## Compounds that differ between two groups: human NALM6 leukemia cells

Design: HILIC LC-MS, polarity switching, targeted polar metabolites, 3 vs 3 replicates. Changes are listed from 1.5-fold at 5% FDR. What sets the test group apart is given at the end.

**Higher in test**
- Dihydroorotic acid	170x, 3/3 agree
- Carbamoylaspartic acid	80x, 3/3 agree
- IMP	45x, 3/3 agree
- Glycerol 3-phosphate	21x, 3/3 agree
- AICAR	13x, 3/3 agree
- Saccharopine	11x, 3/3 agree
- Sedoheptulose 7-phosphate	6.9x, 3/3 agree
- Ribose 1-phosphate	3.8x, 3/3 agree
- GMP	3.4x, 3/3 agree
- Hexose phosphate	3.3x, 3/3 agree
- Fructose 1,6-bisphosphate	3x, 3/3 agree
- Glucose 6-phosphate	3x, 3/3 agree
- Guanidoacetic acid	2.3x, 3/3 agree
- Lysine	2.2x, 3/3 agree
- NADH	2x, 3/3 agree
- Succinic acid	2x, 3/3 agree
- Hypotaurine	1.6x, 3/3 agree
- Ornithine	1.6x, 3/3 agree
- GDP	1.6x, 3/3 agree

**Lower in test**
- Aspartic acid	11x, 3/3 agree
- Phosphoenolpyruvic acid	8.7x, 3/3 agree
- UDP-GlcNAc	6.2x, 3/3 agree
- UTP	5.2x, 3/3 agree
- CAR 4:0	4.7x, 3/3 agree
- CTP	4.5x, 3/3 agree
- Cystathionine	3.6x, 3/3 agree
- Citric acid	3.1x, 3/3 agree
- 3-Phosphoglyceric acid	3x, 3/3 agree
- 5'-Methylthioadenosine	2.8x, 3/3 agree
- cis-Aconitic acid	2.7x, 3/3 agree
- Alanine	2.5x, 3/3 agree
- Sarcosine	2.5x, 3/3 agree
- Phosphocholine	2.4x, 3/3 agree
- Fumaric acid	2.2x, 3/3 agree
- N-Formylmethionine	2x, 3/3 agree
- ATP	1.8x, 3/3 agree
- NADP+	1.8x, 3/3 agree
- CDP	1.8x, 3/3 agree
- UDP	1.6x, 3/3 agree

The comparison: BCS vs vehicle. NALM6 B-cell precursor leukemia cells were cultured for 6-8 days with 50 uM bathocuproinedisulfonic acid (BCS), a cell-impermeable copper chelator that restricts copper uptake, and compared with vehicle-treated cells. Copper is a cofactor of cytochrome c oxidase (complex IV), so chelation can impair mitochondrial respiration. Polar metabolites were measured by targeted HILIC LC-MS.

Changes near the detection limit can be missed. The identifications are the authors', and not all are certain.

Dihydroorotate and carbamoylaspartate rise most strongly, while aspartate, UTP and CTP fall. This pattern points to a block at dihydroorotate dehydrogenase, which needs a working electron transport chain. IMP and AICAR also accumulate, and glycerol 3-phosphate and NADH rise, consistent with disturbed purine synthesis and a more reduced cellular redox state.